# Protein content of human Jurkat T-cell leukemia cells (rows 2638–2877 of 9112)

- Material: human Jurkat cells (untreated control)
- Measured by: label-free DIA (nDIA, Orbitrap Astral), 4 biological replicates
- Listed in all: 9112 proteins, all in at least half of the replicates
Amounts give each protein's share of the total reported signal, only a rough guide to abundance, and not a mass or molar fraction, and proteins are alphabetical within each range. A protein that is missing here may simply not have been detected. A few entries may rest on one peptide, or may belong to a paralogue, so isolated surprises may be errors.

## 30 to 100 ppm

| Gene | Description |
| --- | --- |
| ABT1 | Activator of basal transcription 1 |
| ACAA2 | 3-ketoacyl-CoA thiolase, mitochondrial |
| ACADSB | Short/branched chain specific acyl-CoA dehydrogenase, mitochondrial |
| ACSL5 | Long-chain-fatty-acid--CoA ligase 5 |
| ACTR1B | Beta-centractin |
| AGAP2 | Arf-GAP with GTPase, ANK repeat and PH domain-containing protein 2 |
| AHCTF1 | Protein ELYS |
| AKT2 | RAC-beta serine/threonine-protein kinase |
| ALAD | Delta-aminolevulinic acid dehydratase |
| ALKBH5 | RNA demethylase ALKBH5 |
| ARFGAP1 | ADP-ribosylation factor GTPase-activating protein 1 |
| ARID2 | AT-rich interactive domain-containing protein 2 |
| ARL6IP1 | ADP-ribosylation factor-like protein 6-interacting protein 1 |
| ARMC1 | Armadillo repeat-containing protein 1 |
| ATP2B1 | Plasma membrane calcium-transporting ATPase 1 |
| ATP6AP2 | Renin receptor |
| ATP6V0A1 | V-type proton ATPase 116 kDa subunit a 1 |
| ATXN7L3B | Ataxin-7-like protein 3B |
| BCL2L13 | Bcl-2-like protein 13 |
| CAMK2D | Calcium/calmodulin-dependent protein kinase type II subunit delta |
| CAMK2G | Calcium/calmodulin-dependent protein kinase type II subunit gamma |
| CARS2 | Probable cysteine--tRNA ligase, mitochondrial |
| CBL | E3 ubiquitin-protein ligase CBL |
| CCDC22 | Coiled-coil domain-containing protein 22 |
| CCDC25 | Coiled-coil domain-containing protein 25 |
| CCNB2 | G2/mitotic-specific cyclin-B2 |
| CCS | Copper chaperone for superoxide dismutase |
| CDKAL1 | Threonylcarbamoyladenosine tRNA methylthiotransferase |
| CELF2 | CUGBP Elav-like family member 2 |
| CEP131 | Centrosomal protein of 131 kDa |
| CHD1 | Chromodomain-helicase-DNA-binding protein 1 |
| CHD8 | Chromodomain-helicase-DNA-binding protein 8 |
| CHMP1A | Charged multivesicular body protein 1a |
| CHTF18 | Chromosome transmission fidelity protein 18 homolog |
| CHUK | Inhibitor of nuclear factor kappa-B kinase subunit alpha |
| CIAO1 | Probable cytosolic iron-sulfur protein assembly protein CIAO1 |
| CIAO2B | Cytosolic iron-sulfur assembly component 2B |
| CLP1 | Polyribonucleotide 5'-hydroxyl-kinase Clp1 |
| CLPTM1 | Putative lipid scramblase CLPTM1 |
| CNOT7 | CCR4-NOT transcription complex subunit 7 |
| COA3 | Cytochrome c oxidase assembly factor 3 homolog, mitochondrial |
| COA6 | Cytochrome c oxidase assembly factor 6 homolog |
| COMMD2 | COMM domain-containing protein 2 |
| COX20 | Cytochrome c oxidase assembly protein COX20, mitochondrial |
| CPS1 | Carbamoyl-phosphate synthase [ammonia], mitochondrial |
| CREB1 | Cyclic AMP-responsive element-binding protein 1 |
| CTHRC1 | Collagen triple helix repeat-containing protein 1 |
| CUSTOS | Protein CUSTOS |
| DBT | Lipoamide acyltransferase component of branched-chain alpha-keto acid dehydrogenase complex, mitochondrial |
| DDRGK1 | DDRGK domain-containing protein 1 |
| DDX31 | ATP-dependent DNA helicase DDX31 |
| DENND5B | DENN domain-containing protein 5B |
| DERPC | Decreased expression in renal and prostate cancer protein |
| DGCR8 | Microprocessor complex subunit DGCR8 |
| DHRS1 | Dehydrogenase/reductase SDR family member 1 |
| DIP2B | Disco-interacting protein 2 homolog B |
| DNAH5 | Dynein axonemal heavy chain 5 |
| DOCK2 | Dedicator of cytokinesis protein 2 |
| ECPAS | Proteasome adapter and scaffold protein ECM29 |
| ELMO1 | Engulfment and cell motility protein 1 |
| EMC3 | ER membrane protein complex subunit 3 |
| EPB41L3 | Band 4.1-like protein 3 |
| ERCC6L | DNA excision repair protein ERCC-6-like |
| EXOC2 | Exocyst complex component 2 |
| EXOC4 | Exocyst complex component 4 |
| EXOSC5 | Exosome complex component RRP46 |
| FAM114A2 | Protein FAM114A2 |
| FASTKD2 | FAST kinase domain-containing protein 2, mitochondrial |
| FHIP2A | FHF complex subunit HOOK interacting protein 2A |
| FHL1 | Four and a half LIM domains protein 1 |
| FNBP1 | Formin-binding protein 1 |
| FOXRED1 | FAD-dependent oxidoreductase domain-containing protein 1 |
| GABPA | GA-binding protein alpha chain |
| GALK2 | N-acetylgalactosamine kinase |
| GALNT7 | N-acetylgalactosaminyltransferase 7 |
| GATD3 | Glutamine amidotransferase-like class 1 domain-containing protein 3, mitochondrial |
| GCC1 | GRIP and coiled-coil domain-containing protein 1 |
| GGA1 | ADP-ribosylation factor-binding protein GGA1 |
| GGA2 | ADP-ribosylation factor-binding protein GGA2 |
| GINS3 | DNA replication complex GINS protein PSF3 |
| GIT1 | ARF GTPase-activating protein GIT1 |
| GLUL | Glutamine synthetase |
| GMPR | GMP reductase 1 |
| GNL3L | Guanine nucleotide-binding protein-like 3-like protein |
| GOLGA2 | Golgin subfamily A member 2 |
| GPD2 | Glycerol-3-phosphate dehydrogenase, mitochondrial |
| GRK2 | Beta-adrenergic receptor kinase 1 |
| GSTZ1 | Maleylacetoacetate isomerase |
| GTF2A1 | Transcription initiation factor IIA subunit 1 |
| GTF3C3 | General transcription factor 3C polypeptide 3 |
| GTF3C5 | General transcription factor 3C polypeptide 5 |
| GUK1 | Guanylate kinase |
| H1-0 | Histone H1.0 |
| HARS2 | Histidine--tRNA ligase, mitochondrial |
| HDAC6 | Protein deacetylase HDAC6 |
| HECTD1 | E3 ubiquitin-protein ligase HECTD1 |
| HECTD4 | Probable E3 ubiquitin-protein ligase HECTD4 |
| HELLS | Lymphoid-specific helicase |
| HLTF | Helicase-like transcription factor |
| ICAM3 | Intercellular adhesion molecule 3 |
| IGBP1 | Immunoglobulin-binding protein 1 |
| INTS13 | Integrator complex subunit 13 |
| IST1 | IST1 homolog |
| JMJD6 | Bifunctional arginine demethylase and lysyl-hydroxylase JMJD6 |
| KDM3B | Lysine-specific demethylase 3B |
| KEAP1 | Kelch-like ECH-associated protein 1 |
| KIF13B | Kinesin-like protein KIF13B |
| KIF22 | Kinesin-like protein KIF22 |
| KPNA6 | Importin subunit alpha-7 |
| KRT1 | Keratin, type II cytoskeletal 1 |
| LACTB | Serine beta-lactamase-like protein LACTB, mitochondrial |
| LAMTOR4 | Ragulator complex protein LAMTOR4 |
| LANCL2 | LanC-like protein 2 |
| LEMD3 | Inner nuclear membrane protein Man1 |
| LEO1 | RNA polymerase-associated protein LEO1 |
| LIN7A | Protein lin-7 homolog A |
| LPCAT1 | Lysophosphatidylcholine acyltransferase 1 |
| LPCAT3 | Lysophospholipid acyltransferase 5 |
| LTV1 | Protein LTV1 homolog |
| MAPK8IP3 | C-Jun-amino-terminal kinase-interacting protein 3 |
| MCRIP1 | Mapk-regulated corepressor-interacting protein 1 |
| MDP1 | Magnesium-dependent phosphatase 1 |
| MED1 | Mediator of RNA polymerase II transcription subunit 1 |
| MEMO1 | Protein MEMO1 |
| METTL16 | RNA N(6)-adenosine-methyltransferase METTL16 |
| METTL5 | rRNA N(6)-adenosine-methyltransferase METTL5 |
| MLYCD | Malonyl-CoA decarboxylase, mitochondrial |
| MOB3A | MOB kinase activator 3A |
| MOCS2 | Molybdopterin synthase catalytic subunit |
| MPG | DNA-3-methyladenine glycosylase |
| MRE11 | Double-strand break repair protein MRE11 |
| MRPS10 | Small ribosomal subunit protein uS10m |
| MRPS11 | Small ribosomal subunit protein uS11m |
| MRPS6 | Small ribosomal subunit protein bS6m |
| MTCH1 | Mitochondrial carrier homolog 1 |
| MTX1 | Metaxin-1 |
| NADK2 | NAD kinase 2, mitochondrial |
| NARS2 | Asparaginyl-tRNA synthetase |
| NDC1 | Nucleoporin NDC1 |
| NDUFS5 | NADH dehydrogenase [ubiquinone] iron-sulfur protein 5 |
| NELFCD | Negative elongation factor C/D |
| NMD3 | 60S ribosomal export protein NMD3 |
| NPC2 | NPC intracellular cholesterol transporter 2 |
| OARD1 | ADP-ribose glycohydrolase OARD1 |
| OGFOD1 | Prolyl 3-hydroxylase OGFOD1 |
| OSTC | Oligosaccharyltransferase complex subunit OSTC |
| OTUD6B | Deubiquitinase OTUD6B |
| PAXX | Protein PAXX |
| PCLAF | PCNA-associated factor |
| PCYT2 | Ethanolamine-phosphate cytidylyltransferase |
| PGK2 | Phosphoglycerate kinase 2 |
| PI16 | Peptidase inhibitor 16 |
| PLS1 | Plastin-1 |
| POLR1A | DNA-directed RNA polymerase I subunit RPA1 |
| PPP2R5E | Serine/threonine-protein phosphatase 2A 56 kDa regulatory subunit epsilon isoform |
| PPP4R2 | Serine/threonine-protein phosphatase 4 regulatory subunit 2 |
| PTDSS1 | Phosphatidylserine synthase 1 |
| RAB23 | Ras-related protein Rab-23 |
| RAB3GAP2 | Rab3 GTPase-activating protein non-catalytic subunit |
| RAB4B | Ras-related protein Rab-4B |
| RBBP9 | Serine hydrolase RBBP9 |
| RBM12B | RNA-binding protein 12B |
| RBM15B | Putative RNA-binding protein 15B |
| RBM7 | RNA-binding protein 7 |
| RETSAT | All-trans-retinol 13,14-reductase |
| RFX1 | MHC class II regulatory factor RFX1 |
| RHOC | Rho-related GTP-binding protein RhoC |
| ROCK2 | Rho-associated protein kinase 2 |
| RPE | Ribulose-phosphate 3-epimerase |
| RPRD2 | Regulation of nuclear pre-mRNA domain-containing protein 2 |
| RPS6KA3 | Ribosomal protein S6 kinase alpha-3 |
| RRP7A | Ribosomal RNA-processing protein 7 homolog A |
| RSRC2 | Arginine/serine-rich coiled-coil protein 2 |
| RUFY1 | RUN and FYVE domain-containing protein 1 |
| SCML2 | Sex comb on midleg-like protein 2 |
| SEC11C | Signal peptidase complex catalytic subunit SEC11C |
| SEC63 | Translocation protein SEC63 homolog |
| SENP3 | Sentrin-specific protease 3 |
| SH3GL1 | Endophilin-A2 |
| SIN3A | Paired amphipathic helix protein Sin3a |
| SLAIN2 | SLAIN motif-containing protein 2 |
| SLC25A19 | Mitochondrial thiamine pyrophosphate carrier |
| SLC25A22 | Mitochondrial glutamate carrier 1 |
| SLC35E3 | Solute carrier family 35 member E3 |
| SLC39A7 | Zinc transporter SLC39A7 |
| SLC4A1AP | Kanadaptin |
| SLC7A2 | Cationic amino acid transporter 2 |
| SLFN11 | Schlafen family member 11 |
| SLX9 | Ribosome biogenesis protein SLX9 homolog |
| SMAD9 | Mothers against decapentaplegic homolog 9 |
| SMARCD2 | SWI/SNF-related matrix-associated actin-dependent regulator of chromatin subfamily D member 2 |
| SMIM20 | Small integral membrane protein 20 |
| SMPD4 | Sphingomyelin phosphodiesterase 4 |
| SNRNP27 | U4/U6.U5 small nuclear ribonucleoprotein 27 kDa protein |
| SP140L | Nuclear body protein SP140-like protein |
| SPRYD4 | SPRY domain-containing protein 4 |
| SQLE | Squalene monooxygenase |
| SQOR | Sulfide:quinone oxidoreductase, mitochondrial |
| SRP19 | Signal recognition particle 19 kDa protein |
| SSNA1 | Microtubule nucleation factor SSNA1 |
| STEEP1 | STING ER exit protein |
| SURF1 | Surfeit locus protein 1 |
| SURF6 | Surfeit locus protein 6 |
| SUZ12 | Polycomb protein SUZ12 |
| SYAP1 | Synapse-associated protein 1 |
| TACO1 | Translational activator of cytochrome c oxidase 1 |
| TAOK3 | Serine/threonine-protein kinase TAO3 |
| TBC1D9B | TBC1 domain family member 9B |
| TEX264 | Testis-expressed protein 264 |
| TFIP11 | Tuftelin-interacting protein 11 |
| TIMM10 | Mitochondrial import inner membrane translocase subunit Tim10 |
| TIMM8B | Mitochondrial import inner membrane translocase subunit Tim8 B |
| TLE1 | Transducin-like enhancer protein 1 |
| TLE3 | Transducin-like enhancer protein 3 |
| TMEM245 | Transmembrane protein 245 |
| TNKS1BP1 | 182 kDa tankyrase-1-binding protein |
| TONSL | Tonsoku-like protein |
| TRIM33 | E3 ubiquitin-protein ligase TRIM33 |
| TRMT1 | tRNA (guanine(26)-N(2))-dimethyltransferase |
| TRMT1L | tRNA (guanine(27)-N(2))-dimethyltransferase |
| TRMT2A | tRNA (uracil-5-)-methyltransferase homolog A |
| TRMT5 | tRNA (guanine(37)-N(1))-methyltransferase |
| TRMT6 | tRNA (adenine(58)-N(1))-methyltransferase non-catalytic subunit TRM6 |
| TSEN34 | tRNA-splicing endonuclease subunit Sen34 |
| TXLNG | Gamma-taxilin |
| UBE3C | Ubiquitin-protein ligase E3C |
| UGDH | UDP-glucose 6-dehydrogenase |
| UNC13D | Protein unc-13 homolog D |
| UQCRFS1 | Cytochrome b-c1 complex subunit Rieske, mitochondrial |
| USE1 | Vesicle transport protein USE1 |
| USP8 | Ubiquitin carboxyl-terminal hydrolase 8 |
| UTP11 | Probable U3 small nucleolar RNA-associated protein 11 |
| UTP6 | U3 small nucleolar RNA-associated protein 6 homolog |
| VAC14 | Protein VAC14 homolog |
| VAMP3 | Vesicle-associated membrane protein 3 |
| VASP | Vasodilator-stimulated phosphoprotein |
| WDR26 | WD repeat-containing protein 26 |
| XPO6 | Exportin-6 |
| ZNF512 | Zinc finger protein 512 |
| ZNF622 | Cytoplasmic 60S subunit biogenesis factor ZNF622 |